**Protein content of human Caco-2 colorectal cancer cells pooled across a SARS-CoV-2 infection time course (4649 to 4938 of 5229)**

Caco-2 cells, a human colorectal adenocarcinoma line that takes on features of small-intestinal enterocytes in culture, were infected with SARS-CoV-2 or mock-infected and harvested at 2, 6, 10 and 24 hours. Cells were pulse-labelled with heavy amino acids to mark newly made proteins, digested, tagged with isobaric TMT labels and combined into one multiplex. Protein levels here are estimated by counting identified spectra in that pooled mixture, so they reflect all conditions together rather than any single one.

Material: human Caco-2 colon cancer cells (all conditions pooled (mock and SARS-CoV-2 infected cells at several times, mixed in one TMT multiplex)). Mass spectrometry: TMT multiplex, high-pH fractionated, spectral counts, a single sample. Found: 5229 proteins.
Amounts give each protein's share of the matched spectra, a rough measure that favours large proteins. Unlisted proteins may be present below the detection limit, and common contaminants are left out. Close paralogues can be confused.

| gene name | name | amount (ppm) |
| --- | --- | --- |
| TAF5 | Transcription initiation factor TFIID subunit 5 | 30 |
| MLF2 | Myeloid leukemia factor 2 | 30 |
| TBCC | Tubulin-specific chaperone C | 30 |
| RNASEH2B | Ribonuclease H2 subunit B | 30 |
| PXDC1 | PX domain-containing protein 1 | 30 |
| PPP1R18 | Phostensin | 30 |
| NCAPG2 | Condensin-2 complex subunit G2 | 30 |
| NOSTRIN | Nostrin | 30 |
| MICALL2 | MICAL-like protein 2 | 30 |
| CYP3A5 | Cytochrome P450 3A5 | 30 |
| RPS6KB2 | Ribosomal protein S6 kinase beta-2 | 30 |
| ARMCX2 | Armadillo repeat-containing X-linked protein 2 | 30 |
| AS3MT | Arsenite methyltransferase | 30 |
| PISD | Phosphatidylserine decarboxylase proenzyme, mitochondrial | 30 |
| GMIP | GEM-interacting protein | 30 |
| FLRT3 | Leucine-rich repeat transmembrane protein FLRT3 | 30 |
| MRPL16 | Large ribosomal subunit protein uL16m | 30 |
| EXD2 | Exonuclease 3'-5' domain-containing protein 2 | 30 |
| PXMP2 | Peroxisomal membrane protein 2 | 30 |
| TIMMDC1 | Complex I assembly factor TIMMDC1, mitochondrial | 30 |
| WDR76 | WD repeat-containing protein 76 | 30 |
| ALG12 | Dol-P-Man:Man(7)GlcNAc(2)-PP-Dol alpha-1,6-mannosyltransferase | 30 |
| ZWILCH | Protein zwilch homolog | 30 |
| KAT8 | Histone acetyltransferase KAT8 | 30 |
| TRABD | TraB domain-containing protein | 30 |
| DPH5 | Diphthine methyl ester synthase | 30 |
| UBXN6 | UBX domain-containing protein 6 | 30 |
| TIMM21 | Mitochondrial import inner membrane translocase subunit Tim21 | 30 |
| HAUS8 | HAUS augmin-like complex subunit 8 | 30 |
| AFF4 | AF4/FMR2 family member 4 | 30 |
| RABGEF1 | Rab5 GDP/GTP exchange factor | 30 |
| TRMT6 | tRNA (adenine(58)-N(1))-methyltransferase non-catalytic subunit TRM6 | 30 |
| TBC1D2B | TBC1 domain family member 2B | 30 |
| NUBPL | Iron-sulfur cluster transfer protein NUBPL | 30 |
| CRLF3 | Cytokine receptor-like factor 3 | 30 |
| PPWD1 | Peptidylprolyl isomerase domain and WD repeat-containing protein 1 | 30 |
| CHAF1A | Chromatin assembly factor 1 subunit A | 30 |
| CEBPB | CCAAT/enhancer-binding protein beta | 30 |
| ZKSCAN1 | Zinc finger protein with KRAB and SCAN domains 1 | 30 |
| DGKA | Diacylglycerol kinase alpha | 30 |
| NR2F2 | COUP transcription factor 2 | 30 |
| CLN5 | Bis(monoacylglycero)phosphate synthase CLN5 | 30 |
| GOSR2 | Golgi SNAP receptor complex member 2 | 30 |
| TRIM33 | E3 ubiquitin-protein ligase TRIM33 | 30 |
| TAP2 | Antigen peptide transporter 2 | 30 |
| ZNF451 | E3 SUMO-protein ligase ZNF451 | 30 |
| AK6 | Adenylate kinase isoenzyme 6 | 30 |
| RBMX2 | RNA-binding motif protein, X-linked 2 | 30 |
| SEPHS2 | Selenide, water dikinase 2 | 30 |
| UIMC1 | BRCA1-A complex subunit RAP80 | 30 |
| PWWP2A | PWWP domain-containing protein 2A | 30 |
| TCEAL4 | Transcription elongation factor A protein-like 4 | 30 |
| SYVN1 | E3 ubiquitin-protein ligase synoviolin | 30 |
| TRPT1 | tRNA 2'-phosphotransferase 1 | 30 |
| PHLDB1 | Pleckstrin homology-like domain family B member 1 | 30 |
| RIOX2 | Ribosomal oxygenase 2 | 30 |
| ZDHHC13 | Palmitoyltransferase ZDHHC13 | 30 |
| SUGP1 | SURP and G-patch domain-containing protein 1 | 30 |
| CBR4 | 3-oxoacyl-[acyl-carrier-protein] reductase | 30 |
| NEDD1 | Protein NEDD1 | 30 |
| PIGO | GPI ethanolamine phosphate transferase 3, catalytic subunit | 30 |
| RAPGEF6 | Rap guanine nucleotide exchange factor 6 | 30 |
| PARD3B | Partitioning defective 3 homolog B | 30 |
| USP33 | Ubiquitin carboxyl-terminal hydrolase 33 | 30 |
| SHROOM3 | Protein Shroom3 | 30 |
| SLC44A1 | Choline transporter-like protein 1 | 30 |
| CASP10 | Caspase-10 | 30 |
| C5orf24 | UPF0461 protein C5orf24 | 30 |
| NCAPH2 | Condensin-2 complex subunit H2 | 30 |
| POM121 | Nuclear envelope pore membrane protein POM 121 | 30 |
| TTC19 | Tetratricopeptide repeat protein 19, mitochondrial | 30 |
| MARS2 | Methionine--tRNA ligase, mitochondrial | 30 |
| ERCC5 | DNA excision repair protein ERCC-5 | 30 |
| AXL | Tyrosine-protein kinase receptor UFO | 30 |
| CDA | Cytidine deaminase | 30 |
| BRCA1 | Breast cancer type 1 susceptibility protein | 30 |
| NCAPD3 | Condensin-2 complex subunit D3 | 30 |
| CDK7 | Cyclin-dependent kinase 7 | 30 |
| SUOX | Sulfite oxidase, mitochondrial | 30 |
| NAGLU | Alpha-N-acetylglucosaminidase | 30 |
| GSDMD | Gasdermin-D | 30 |
| AKAP17A | A-kinase anchor protein 17A | 30 |
| NAAA | N-acylethanolamine-hydrolyzing acid amidase | 30 |
| CDCA8 | Borealin | 30 |
| SOWAHC | Ankyrin repeat domain-containing protein SOWAHC | 30 |
| TUT7 | Terminal uridylyltransferase 7 | 30 |
| TRAPPC12 | Trafficking protein particle complex subunit 12 | 30 |
| SESTD1 | SEC14 domain and spectrin repeat-containing protein 1 | 30 |
| SLC38A1 | Sodium-coupled neutral amino acid symporter 1 | 30 |
| PRAF2 | PRA1 family protein 2 | 30 |
| DDX31 | ATP-dependent DNA helicase DDX31 | 30 |
| DNAJC17 | DnaJ homolog subfamily C member 17 | 30 |
| SGSM3 | Small G protein signaling modulator 3 | 30 |
| NT5C3B | 7-methylguanosine phosphate-specific 5'-nucleotidase | 30 |
| C18orf32 | UPF0729 protein C18orf32 | 30 |
| JAGN1 | Protein jagunal homolog 1 | 30 |
| D2HGDH | D-2-hydroxyglutarate dehydrogenase, mitochondrial | 30 |
| C4BPA | C4b-binding protein alpha chain | 30 |
| BAD | Bcl2-associated agonist of cell death | 30 |
| GPR89A | Golgi pH regulator A | 30 |
| MRPL18 | Large ribosomal subunit protein uL18m | 30 |
| ZC3H7B | Zinc finger CCCH domain-containing protein 7B | 30 |
| OXSM | 3-oxoacyl-[acyl-carrier-protein] synthase, mitochondrial | 30 |
| ARMC1 | Armadillo repeat-containing protein 1 | 30 |
| VPS28 | Vacuolar protein sorting-associated protein 28 homolog | 30 |
| HMG20A | High mobility group protein 20A | 30 |
| INTS14 | Integrator complex subunit 14 | 22 |
| SLC7A6OS | Probable RNA polymerase II nuclear localization protein SLC7A6OS | 22 |
| SPDL1 | Protein Spindly | 22 |
| TONSL | Tonsoku-like protein | 22 |
| TMEM87B | Transmembrane protein 87B | 22 |
| VMA22 | Vacuolar ATPase assembly protein VMA22 | 22 |
| UBL7 | Ubiquitin-like protein 7 | 22 |
| MGLL | Monoglyceride lipase | 22 |
| CGREF1 | Cell growth regulator with EF hand domain protein 1 | 22 |
| KIAA1143 | Uncharacterized protein KIAA1143 | 22 |
| PAIP2 | Polyadenylate-binding protein-interacting protein 2 | 22 |
| CYBC1 | Cytochrome b-245 chaperone 1 | 22 |
| REEP2 | Receptor expression-enhancing protein 2 | 22 |
| CHCHD6 | MICOS complex subunit MIC25 | 22 |
| TLCD1 | TLC domain-containing protein 1 | 22 |
| PEX13 | Peroxisomal membrane protein PEX13 | 22 |
| RBPMS | RNA-binding protein with multiple splicing | 22 |
| SYNPO | Synaptopodin | 22 |
| NDUFA11 | NADH dehydrogenase [ubiquinone] 1 alpha subcomplex subunit 11 | 22 |
| CCDC50 | Coiled-coil domain-containing protein 50 | 22 |
| DCUN1D3 | DCN1-like protein 3 | 22 |
| ZBTB8OS | Protein archease | 22 |
| RPUSD2 | Pseudouridylate synthase RPUSD2 | 22 |
| STK11IP | Serine/threonine-protein kinase 11-interacting protein | 22 |
| FLAD1 | FAD synthase | 22 |
| MAK16 | Protein MAK16 homolog | 22 |
| ITFG1 | T-cell immunomodulatory protein | 22 |
| NSMCE1 | Non-structural maintenance of chromosomes element 1 homolog | 22 |
| TFB1M | Dimethyladenosine transferase 1, mitochondrial | 22 |
| CASKIN2 | Caskin-2 | 22 |
| POMGNT1 | Protein O-linked-mannose beta-1,2-N-acetylglucosaminyltransferase 1 | 22 |
| ZNF592 | Zinc finger protein 592 | 22 |
| INPP5K | Inositol polyphosphate 5-phosphatase K | 22 |
| MED20 | Mediator of RNA polymerase II transcription subunit 20 | 22 |
| CADM1 | Cell adhesion molecule 1 | 22 |
| ZNF346 | Zinc finger protein 346 | 22 |
| KCMF1 | E3 ubiquitin-protein ligase KCMF1 | 22 |
| CNOT7 | CCR4-NOT transcription complex subunit 7 | 22 |
| ANXA10 | Annexin A10 | 22 |
| PCTP | Phosphatidylcholine transfer protein | 22 |
| INTS6 | Integrator complex subunit 6 | 22 |
| BAG5 | BAG family molecular chaperone regulator 5 | 22 |
| POMP | Proteasome maturation protein | 22 |
| RBSN | Rabenosyn-5 | 22 |
| SNX24 | Sorting nexin-24 | 22 |
| TMED3 | Transmembrane emp24 domain-containing protein 3 | 22 |
| NME7 | Nucleoside diphosphate kinase homolog 7 | 22 |
| NOX1 | NADPH oxidase 1 | 22 |
| ROBO1 | Roundabout homolog 1 | 22 |
| NR2C2AP | Nuclear receptor 2C2-associated protein | 22 |
| NKIRAS2 | NF-kappa-B inhibitor-interacting Ras-like protein 2 | 22 |
| MRGBP | MRG/MORF4L-binding protein | 22 |
| SIRT3 | NAD-dependent protein deacetylase sirtuin-3, mitochondrial | 22 |
| MIEF1 | Mitochondrial dynamics protein MIEF1 | 22 |
| METTL14 | N(6)-adenosine-methyltransferase non-catalytic subunit METTL14 | 22 |
| C17orf75 | Protein Njmu-R1 | 22 |
| ACTR5 | Actin-related protein 5 | 22 |
| INPP4B | Inositol polyphosphate 4-phosphatase type II | 22 |
| ARHGEF10 | Rho guanine nucleotide exchange factor 10 | 22 |
| ZNF24 | Zinc finger protein 24 | 22 |
| CNTNAP1 | Contactin-associated protein 1 | 22 |
| FOCAD | Focadhesin | 22 |
| ARMC8 | Armadillo repeat-containing protein 8 | 22 |
| ZNF768 | Zinc finger protein 768 | 22 |
| SMYD3 | Histone-lysine N-methyltransferase SMYD3 | 22 |
| SDR39U1 | Epimerase family protein SDR39U1 | 22 |
| PEAK1 | Inactive tyrosine-protein kinase PEAK1 | 22 |
| MFSD5 | Molybdate-anion transporter | 22 |
| SLC46A1 | Proton-coupled folate transporter | 22 |
| TEPSIN | AP-4 complex accessory subunit Tepsin | 22 |
| SELENOF | Selenoprotein F | 22 |
| FNTB | Protein farnesyltransferase subunit beta | 22 |
| NUDT1 | Oxidized purine nucleoside triphosphate hydrolase | 22 |
| SLC7A1 | High affinity cationic amino acid transporter 1 | 22 |
| PSMB9 | Proteasome subunit beta type-9 | 22 |
| SLC2A5 | Solute carrier family 2, facilitated glucose transporter member 5 | 22 |
| TRIM27 | Zinc finger protein RFP | 22 |
| MT-ND4 | NADH-ubiquinone oxidoreductase chain 4 | 22 |
| SYF2 | Pre-mRNA-splicing factor SYF2 | 22 |
| TSPAN13 | Tetraspanin-13 | 22 |
| YEATS4 | YEATS domain-containing protein 4 | 22 |
| NADK | NAD kinase | 22 |
| CDC123 | Translation initiation factor eIF2 assembly protein | 22 |
| MRPL33 | Large ribosomal subunit protein bL33m | 22 |
| TRANK1 | TPR and ankyrin repeat-containing protein 1 | 22 |
| SEC61G | Protein transport protein Sec61 subunit gamma | 22 |
| ZNF195 | Zinc finger protein 195 | 22 |
| ATP11B | Phospholipid-transporting ATPase IF | 22 |
| LSM7 | U6 snRNA-associated Sm-like protein LSm7 | 22 |
| AP1S3 | AP-1 complex subunit sigma-3 | 22 |
| SYNE1 | Nesprin-1 | 22 |
| CCNYL1 | Cyclin-Y-like protein 1 | 22 |
| ACAP1 | Arf-GAP with coiled-coil, ANK repeat and PH domain-containing protein 1 | 22 |
| VEZF1 | Vascular endothelial zinc finger 1 | 22 |
| PRDM2 | PR domain zinc finger protein 2 | 22 |
| PCNT | Pericentrin | 22 |
| HMMR | Hyaluronan mediated motility receptor | 22 |
| CLCN5 | H(+)/Cl(-) exchange transporter 5 | 22 |
| PIPSL | Putative PIP5K1A and PSMD4-like protein | 22 |
| CEBPA | CCAAT/enhancer-binding protein alpha | 22 |
| IFITM3 | Interferon-induced transmembrane protein 3 | 22 |
| MRPL34 | Large ribosomal subunit protein bL34m | 22 |
| GPAT4 | Glycerol-3-phosphate acyltransferase 4 | 22 |
| CNOT6L | CCR4-NOT transcription complex subunit 6-like | 22 |
| SDSL | Serine dehydratase-like | 22 |
| CCDC127 | Coiled-coil domain-containing protein 127 | 22 |
| AKT1S1 | Proline-rich AKT1 substrate 1 | 22 |
| TSR2 | Pre-rRNA-processing protein TSR2 homolog | 22 |
| ALG3 | Dol-P-Man:Man(5)GlcNAc(2)-PP-Dol alpha-1,3-mannosyltransferase | 22 |
| TRUB1 | Pseudouridylate synthase TRUB1 | 22 |
| FAR1 | Fatty acyl-CoA reductase 1 | 22 |
| CANT1 | Soluble calcium-activated nucleotidase 1 | 22 |
| ABHD5 | 1-acylglycerol-3-phosphate O-acyltransferase ABHD5 | 22 |
| GIPC3 | PDZ domain-containing protein GIPC3 | 22 |
| PTRH1 | Peptidyl-tRNA hydrolase | 22 |
| NAA40 | N-alpha-acetyltransferase 40 | 22 |
| RFLNA | Refilin-A | 22 |
| SCRN3 | Secernin-3 | 22 |
| UQCC3 | Ubiquinol-cytochrome-c reductase complex assembly factor 3 | 22 |
| AGTRAP | Type-1 angiotensin II receptor-associated protein | 22 |
| GTF2H2C | General transcription factor IIH subunit 2-like protein | 22 |
| MUC17 | Mucin-17 | 22 |
| CD276 | CD276 antigen | 22 |
| STRIP1 | Striatin-interacting protein 1 | 22 |
| LYRM7 | Complex III assembly factor LYRM7 | 22 |
| EAPP | E2F-associated phosphoprotein | 22 |
| EPC2 | Enhancer of polycomb homolog 2 | 22 |
| MRPL23 | Large ribosomal subunit protein uL23m | 22 |
| IGFBP7 | Insulin-like growth factor-binding protein 7 | 22 |
| HMGN3 | High mobility group nucleosome-binding domain-containing protein 3 | 22 |
| CIC | Protein capicua homolog | 22 |
| CSTF2T | Cleavage stimulation factor subunit 2 tau variant | 22 |
| AIF1L | Allograft inflammatory factor 1-like | 22 |
| PITPNC1 | Cytoplasmic phosphatidylinositol transfer protein 1 | 22 |
| TGFB1 | Transforming growth factor beta-1 proprotein | 22 |
| PLIN4 | Perilipin-4 | 22 |
| TXNDC15 | Thioredoxin domain-containing protein 15 | 22 |
| CUSTOS | Protein CUSTOS | 22 |
| TMBIM1 | Protein lifeguard 3 | 22 |
| RELL1 | RELT-like protein 1 | 22 |
| MIB1 | E3 ubiquitin-protein ligase MIB1 | 22 |
| SZRD1 | SUZ RNA-binding domain-containing | 22 |
| WWC2 | Protein WWC2 | 22 |
| NHLRC3 | NHL repeat-containing protein 3 | 22 |
| UQCC4 | Ubiquinol-cytochrome c reductase complex assembly factor 4 | 22 |
| GUCY2D | Retinal guanylyl cyclase 1 | 22 |
| POLR2F | DNA-directed RNA polymerases I, II, and III subunit RPABC2 | 22 |
| ATF2 | Cyclic AMP-dependent transcription factor ATF-2 | 22 |
| TIMM17B | Mitochondrial import inner membrane translocase subunit Tim17-B | 22 |
| DDA1 | DET1- and DDB1-associated protein 1 | 22 |
| MARCHF6 | E3 ubiquitin-protein ligase MARCHF6 | 22 |
| SLC31A1 | High affinity copper uptake protein 1 | 22 |
| CDIPT | CDP-diacylglycerol--inositol 3-phosphatidyltransferase | 22 |
| COX7A2L | Cytochrome c oxidase subunit 7A2-like, mitochondrial | 22 |
| NFATC3 | Nuclear factor of activated T-cells, cytoplasmic 3 | 22 |
| PMM1 | Phosphomannomutase 1 | 22 |
| ANK1 | Ankyrin-1 | 22 |
| TNPO2 | Transportin-2 | 22 |
| ABCD1 | ATP-binding cassette sub-family D member 1 | 22 |
| POLR2L | DNA-directed RNA polymerases I, II, and III subunit RPABC5 | 22 |
| MRPL14 | Large ribosomal subunit protein uL14m | 22 |
| LLPH | Protein LLP homolog | 22 |
| FKBP14 | Peptidyl-prolyl cis-trans isomerase FKBP14 | 22 |
| TMUB1 | Transmembrane and ubiquitin-like domain-containing protein 1 | 22 |
| OSGEPL1 | tRNA N6-adenosine threonylcarbamoyltransferase, mitochondrial | 22 |
| PRR15L | Proline-rich protein 15-like protein | 22 |
| HHLA2 | HERV-H LTR-associating protein 2 | 22 |
| PHF23 | PHD finger protein 23 | 22 |
| ABHD6 | Monoacylglycerol lipase ABHD6 | 22 |
| DOCK9 | Dedicator of cytokinesis protein 9 | 22 |
| BRD8 | Bromodomain-containing protein 8 | 22 |
| TUT1 | Speckle targeted PIP5K1A-regulated poly(A) polymerase | 22 |
| RPF1 | Ribosome production factor 1 | 22 |
| RSAD1 | Radical S-adenosyl methionine domain-containing protein 1, mitochondrial | 22 |
| DMAP1 | DNA methyltransferase 1-associated protein 1 | 22 |
| SLC2A9 | Solute carrier family 2, facilitated glucose transporter member 9 | 22 |
| SERINC1 | Serine incorporator 1 | 22 |
| NUDT15 | Nucleotide triphosphate diphosphatase NUDT15 | 22 |
| FAM8A1 | Protein FAM8A1 | 22 |
| RABAC1 | Prenylated Rab acceptor protein 1 | 22 |
| SLC7A11 | Cystine/glutamate transporter | 22 |
| FAM118A | Protein FAM118A | 22 |
| ITM2B | Integral membrane protein 2B | 22 |
| TRAPPC4 | Trafficking protein particle complex subunit 4 | 22 |